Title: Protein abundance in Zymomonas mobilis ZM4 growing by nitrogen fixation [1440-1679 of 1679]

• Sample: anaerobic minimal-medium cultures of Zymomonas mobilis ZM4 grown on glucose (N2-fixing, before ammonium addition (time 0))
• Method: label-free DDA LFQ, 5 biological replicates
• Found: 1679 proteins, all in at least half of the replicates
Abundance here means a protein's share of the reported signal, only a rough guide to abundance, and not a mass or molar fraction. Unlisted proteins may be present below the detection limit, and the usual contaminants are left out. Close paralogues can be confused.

• ZMO0647: 13 ppm
• Uncharacterized protein (ZMO0447): 13 ppm
• Phosphatidate cytidylyltransferase (ZMO1390): 13 ppm
• ZMO0416: 13 ppm
• Uncharacterized protein (ZMO0824): 13 ppm
• CDP-diacylglycerol--serine O-phosphatidyltransferase (ZMO1159): 13 ppm
• Ribonuclease H (rnhA): 13 ppm
• Heat shock protein DnaJ domain protein (ZMO0336): 13 ppm
• Uncharacterized protein (ZMO2026): 13 ppm
• Peptidase M22 glycoprotease (ZMO1414): 13 ppm
• DUF2628 domain-containing protein (ZMO1633): 13 ppm
• Glycerol-3-phosphate acyltransferase (plsY): 13 ppm
• Carbohydrate-selective porin OprB (ZMO1859): 13 ppm
• NifU-like involved in Fe-S cluster formation (ZMO0591): 12 ppm
• AcrB/AcrD/AcrF family protein (ZMO0500): 12 ppm
• Porin domain-containing protein (ZMO1440): 12 ppm
• ZMOp107: 12 ppm
• ABC transporter related protein (ZMO0230): 12 ppm
• Amino acid permease-associated region (ZMO1804): 12 ppm
• Diacylglycerol kinase catalytic region (ZMO1428): 12 ppm
• TPM domain-containing protein (ZMO1042): 12 ppm
• ZMO1419: 12 ppm
• Outer membrane autotransporter barrel domain protein (ZMO0213): 12 ppm
• ABC-2 type transporter (ZMO1467): 12 ppm
• ZMOp329: 12 ppm
• PepSY domain-containing protein (ZMO0112): 12 ppm
• Nitroreductase (ZMO0678): 12 ppm
• Cytochrome c assembly protein (ZMO1255): 12 ppm
• Uncharacterized protein (ZMO0268): 12 ppm
• peptidoglycan lytic exotransglycosylase (ZMO2023): 12 ppm
• Uncharacterized protein (ZMO0469): 12 ppm
• tRNA pseudouridine synthase A (truA): 12 ppm
• ZMOp318: 12 ppm
• Biotin carboxyl carrier protein of acetyl-CoA carboxylase (ZMO0736): 11 ppm
• ZMOp205: 11 ppm
• DUF2570 domain-containing protein (ZMO0930): 11 ppm
• Uncharacterized protein (ZMO0639): 11 ppm
• Uncharacterized protein (ZMO0395): 11 ppm
• Thiamine monophosphate synthase (ZMO1425): 11 ppm
• Cation diffusion facilitator family transporter (ZMO0866): 11 ppm
• Uncharacterized protein (ZMO0638): 11 ppm
• MotA/TolQ/ExbB proton channel (ZMO0616): 11 ppm
• Cytochrome d ubiquinol oxidase, subunit II (ZMO1572): 11 ppm
• Ferredoxin (ZMO0456): 11 ppm
• Sec-independent protein translocase protein TatB (tatB): 11 ppm
• Phenazine biosynthesis protein PhzF family (ZMO1945): 10 ppm
• Transcriptional regulator, MarR family (ZMO0054): 10 ppm
• Uncharacterized protein (ZMO2001): 10 ppm
• ZMOp421: 10 ppm
• Transglycosylase domain protein (ZMO1470): 10 ppm
• Uncharacterized protein (ZMO0698): 9.9 ppm
• Uncharacterized protein (ZMO1587): 9.8 ppm
• dihydrofolate reductase (ZMO0321): 9.8 ppm
• 1-deoxy-D-xylulose-5-phosphate synthase 1 (dxs1): 9.7 ppm
• Beta-lactamase domain protein (ZMO1094): 9.7 ppm
• Extensin family protein (ZMO1680): 9.7 ppm
• Biotin/acetyl-CoA-carboxylase ligase (ZMO1868): 9.7 ppm
• Heat shock protein DnaJ domain protein (ZMO1069): 9.7 ppm
• UPF0235 protein ZMO0809 (ZMO0809): 9.6 ppm
• Aminoglycoside phosphotransferase (ZMO1461): 9.4 ppm
• ZMOp309: 9.4 ppm
• Uncharacterized protein (ZMO0398): 9.4 ppm
• Uncharacterized protein (ZMO1787): 9.3 ppm
• YggT family protein (ZMO0413): 9.3 ppm
• DUF475 domain-containing protein (ZMO1778): 9.2 ppm
• NAD-dependent epimerase/dehydratase (ZMO0941): 9.2 ppm
• 2-amino-4-hydroxy-6-hydroxymethyldihydropteridine pyrophosphokinase (ZMO1647): 9.2 ppm
• Major facilitator superfamily MFS_1 (ZMO1196): 9.1 ppm
• Sulfur globule protein (ZMO1920): 9.1 ppm
• CheX protein (ZMO0084): 9 ppm
• Transcriptional regulator, LysR family (ZMO1857): 8.8 ppm
• Transcriptional regulator, HxlR family (ZMO1697): 8.7 ppm
• Phosphate transport system permease protein (ZMO1048): 8.7 ppm
• ZMO1088: 8.7 ppm
• Peptidase M48 Ste24p (ZMO0192): 8.7 ppm
• ZMOp406: 8.7 ppm
• Transcriptional regulator, Fis family (ZMO1126): 8.6 ppm
• Cellulose synthase catalytic subunit [UDP-forming] (ZMO1083): 8.6 ppm
• PurR-regulated permease PerM (ZMO1711): 8.4 ppm
• ornithine decarboxylase (ZMO1020): 8.4 ppm
• Uncharacterized protein (ZMO0622): 8.4 ppm
• DNA-3-methyladenine glycosylase II (ZMO0377): 8.4 ppm
• ZMOp216: 8.3 ppm
• Chloramphenicol acetyltransferase (ZMO1143): 8.2 ppm
• ZMOp404: 8.1 ppm
• ZMOp324: 8 ppm
• Uncharacterized protein (ZMO0502): 8 ppm
• VIT family protein (ZMO1860): 8 ppm
• UvrABC system protein C (uvrC): 7.9 ppm
• Serine transporter (ZMO1465): 7.9 ppm
• Cytochrome b (ZMO0957): 7.9 ppm
• Aminotransferase class-III (ZMO1382): 7.8 ppm
• FeS assembly SUF system protein (ZMO0428): 7.8 ppm
• MscS Mechanosensitive ion channel (ZMO0996): 7.7 ppm
• Uncharacterized protein (ZMO0381): 7.7 ppm
• ZMOp331: 7.6 ppm
• Redoxin domain protein (ZMO1254): 7.4 ppm
• Uncharacterized protein (ZMO0266): 7.3 ppm
• Major tail tube protein (ZMO0069): 7.3 ppm
• Periplasmic binding protein (ZMO0978): 7.3 ppm
• histidine kinase (ZMO1176): 7.3 ppm
• Xanthine/uracil/vitamin C permease (ZMO0969): 7.2 ppm
• Transcriptional regulator, LysR family (ZMO1793): 7.2 ppm
• ZMOp343: 7.2 ppm
• DNA gyrase inhibitor YacG (yacG): 7.1 ppm
• Septum formation initiator (ZMO1607): 7.1 ppm
• Aspartyl protease (ZMO0263): 7.1 ppm
• ZMO1639: 7.1 ppm
• Transcriptional regulator, BadM/Rrf2 family (ZMO0422): 6.9 ppm
• DUF2794 domain-containing protein (ZMO1729): 6.9 ppm
• Murein endopeptidase K (ZMO0331): 6.9 ppm
• Amino acid/peptide transporter (ZMO1001): 6.8 ppm
• ZMOp227: 6.7 ppm
• Phage protein (ZMO0901): 6.7 ppm
• Short-chain dehydrogenase/reductase SDR (ZMO1946): 6.7 ppm
• Transcriptional regulator, GntR family with aminotransferase domain (ZMO1854): 6.6 ppm
• HPr kinase (ZMO1324): 6.5 ppm
• Uracil-DNA glycosylase superfamily (ZMO1582): 6.5 ppm
• OmpA-like domain-containing protein (ZMO0617): 6.5 ppm
• ZMOp101: 6.3 ppm
• Transport permease protein (ZMO0406): 6.2 ppm
• Uncharacterized protein (ZMO1213): 6.2 ppm
• Uncharacterized arylsulfate sulfotransferase-like protein involved in siderophore biosynthesis (ZMO0302): 6.2 ppm
• Cytochrome c biogenesis ATP-binding export protein CcmA (ccmA): 6.1 ppm
• Uncharacterized protein (ZMO0477): 6.1 ppm
• Bcr/CflA family efflux transporter (ZMO0494): 6.1 ppm
• Sel1 domain protein repeat-containing protein (ZMO0133): 6 ppm
• ZMOp411: 6 ppm
• Peptidase M23 (ZMO1665): 5.9 ppm
• Ribosomal-protein-alanine acetyltransferase (ZMO1413): 5.9 ppm
• Uncharacterized protein (ZMO0397): 5.8 ppm
• Aliphatic sulfonates import ATP-binding protein SsuB (ssuB): 5.6 ppm
• DUF1491 family protein (ZMO0036): 5.6 ppm
• TOBE domain protein (ZMO1838): 5.5 ppm
• Recombination protein RecR (recR): 5.5 ppm
• Sulphate transporter (ZMO0546): 5.4 ppm
• Ribosyldihydronicotinamide dehydrogenase (Quinone) (ZMO1949): 5.3 ppm
• ZMOp312: 5.3 ppm
• DUF1330 domain-containing protein (ZMO0222): 5.3 ppm
• Deoxyribodipyrimidine photo-lyase (ZMO1450): 5.2 ppm
• Chloride channel core (ZMO0841): 5.1 ppm
• Type III secretion exporter (ZMO0650): 5.1 ppm
• Phosphatidate cytidylyltransferase (ZMO1151): 5.1 ppm
• Regulatory protein RecX (ZMO0705): 5 ppm
• Transcriptional regulator, AsnC family (ZMO0023): 5 ppm
• Polysaccharide biosynthesis protein (ZMO1316): 4.9 ppm
• ABC3 transporter permease C-terminal domain-containing protein (ZMO0417): 4.7 ppm
• ZMO1218: 4.6 ppm
• Conserved hypothetical membrane spanning protein (ZMO0975): 4.5 ppm
• N-formylglutamate amidohydrolase (ZMO1395): 4.5 ppm
• Polysaccharide biosynthesis protein (ZMO0228): 4.5 ppm
• ZMO0718: 4.4 ppm
• ZMOp313: 4.4 ppm
• Uncharacterized protein (ZMO0793): 4.3 ppm
• Uncharacterized protein (ZMO1205): 4.2 ppm
• YbjN domain-containing protein (ZMO1304): 4.2 ppm
• ZMOp330: 4.2 ppm
• UPF0260 protein ZMO0033 (ZMO0033): 4.1 ppm
• ZMOp337: 4.1 ppm
• ZMOp222: 4 ppm
• ZMO0296: 3.9 ppm
• Type-5 uracil-DNA glycosylase (ZMO1648): 3.9 ppm
• ABC-2 type transporter (ZMO0799): 3.9 ppm
• Aminoglycoside phosphotransferase (ZMO1567): 3.9 ppm
• Protein MgtC (ZMO0484): 3.9 ppm
• Uncharacterized protein (ZMO0388): 3.8 ppm
• ZMO1112: 3.8 ppm
• Transcriptional regulator, LysR family (ZMO1206): 3.7 ppm
• Cell wall hydrolase SleB (ZMO0448): 3.6 ppm
• Flagellar protein (ZMO0646): 3.6 ppm
• 3-methyl-2-oxobutanoate hydroxymethyltransferase 1 (panB1): 3.5 ppm
• Uncharacterized protein (ZMO0595): 3.4 ppm
• Na+ dependent nucleoside transporter domain protein (ZMO0967): 3.3 ppm
• YbaK/prolyl-tRNA synthetase associated region (ZMO1948): 3.3 ppm
• Endoribonuclease L-PSP (ZMO1947): 3.2 ppm
• TonB-dependent siderophore receptor (ZMO1822): 3.2 ppm
• Transcriptional regulator, XRE family (ZMO2033): 3.2 ppm
• Lysine exporter protein (LYSE/YGGA) (ZMO1456): 3.1 ppm
• Carbohydrate-selective porin OprB (ZMO0064): 3.1 ppm
• Probable alginate O-acetylase AlgI (ZMO0446): 3.1 ppm
• Succinate dehydrogenase, cytochrome b subunit (ZMO0569): 3 ppm
• Uroporphyrinogen III synthase HEM4 (ZMO1902): 2.9 ppm
• ZMOp323: 2.8 ppm
• Probable chemoreceptor glutamine deamidase CheD (cheD): 2.8 ppm
• Transcriptional regulator, MerR family (ZMO0203): 2.8 ppm
• ZMO0959: 2.8 ppm
• DUF218 domain-containing protein (ZMO0418): 2.7 ppm
• ZMOp237: 2.7 ppm
• ZMO0632: 2.7 ppm
• ZMOp306: 2.7 ppm
• Sel1 domain protein repeat-containing protein (ZMO0132): 2.6 ppm
• Alg9 family protein mannosyltransferase (ZMO0849): 2.5 ppm
• ZMOp240: 2.5 ppm
• Uncharacterized protein (ZMO0440): 2.3 ppm
• Uncharacterized protein (ZMO1464): 2.2 ppm
• ZMO0737: 2.2 ppm
• Mov34/MPN/PAD-1 family protein (ZMO0751): 2.2 ppm
• ZMO1258: 2 ppm
• Colicin V production protein (ZMO0590): 2 ppm
• WGR domain protein (ZMO0319): 1.8 ppm
• Uncharacterized protein (ZMO0934): 1.8 ppm
• ZMOp236: 1.7 ppm
• ZMOp122: 1.6 ppm
• Uncharacterized protein (ZMO0822): 1.6 ppm
• Probable membrane transporter protein (ZMO0055): 1.6 ppm
• ZMOp119: 1.6 ppm
• Alginate export domain-containing protein (ZMO1849): 1.6 ppm
• Uncharacterized protein (ZMO1784): 1.6 ppm
• Medium/long-chain acyl-CoA thioesterase YigI (ZMO2038): 1.6 ppm
• HTH cro/C1-type domain-containing protein (ZMO0373): 1.5 ppm
• Type-4 uracil-DNA glycosylase (ZMO1114): 1.5 ppm
• Secretion activator protein (ZMO0932): 1.5 ppm
• Phosphatidylglycerol--prolipoprotein diacylglyceryl transferase (lgt): 1.4 ppm
• Heat shock protein DnaJ domain protein (ZMO1545): 1.4 ppm
• Class I peptide chain release factor (ZMO0506): 1.4 ppm
• Uncharacterized protein (ZMO0392): 1.3 ppm
• Flagellar hook-length control protein-like C-terminal domain-containing protein (ZMO0641): 1.3 ppm
• Cytochrome c-type biogenesis protein (ZMO1253): 1.2 ppm
• DUF465 domain-containing protein (ZMO2009): 1.2 ppm
• Major facilitator superfamily MFS_1 (ZMO0566): 1.1 ppm
• ZMOp210: 1.1 ppm
• GtrA family protein (ZMO0501): 1.1 ppm
• Uncharacterized protein (ZMO1296): 1.1 ppm
• ZMOp217: 1 ppm
• Uncharacterized protein (ZMO0391): 0.97 ppm
• MATE efflux family protein (ZMO0214): 0.93 ppm
• Amidophosphoribosyltransferase (ZMO1165): 0.9 ppm
• Uncharacterized protein (ZMO0929): 0.82 ppm
• Major facilitator superfamily MFS_1 (ZMO0099): 0.79 ppm
• Uncharacterized transporter ZMO1681 (ZMO1681): 0.78 ppm
• Rod shape-determining protein MreD (ZMO0357): 0.77 ppm
• Undecaprenyl-diphosphatase (uppP): 0.67 ppm
• TonB-dependent siderophore receptor (ZMO1631): 0.6 ppm
• Glycosyltransferase RgtA/B/C/D-like domain-containing protein (ZMO0109): 0.53 ppm
• Binding-protein-dependent transport systems inner membrane component (ZMO0982): 0.52 ppm
• ZMO0324: 0.39 ppm
• Transcriptional regulator, HxlR family (ZMO0100): 0.38 ppm
• Flavodoxin (ZMO1851): 0.36 ppm
• Lysosomal dipeptide transporter MFSD1 (ZMO1457): 0.3 ppm
• TonB-dependent receptor plug (ZMO0795): 0.081 ppm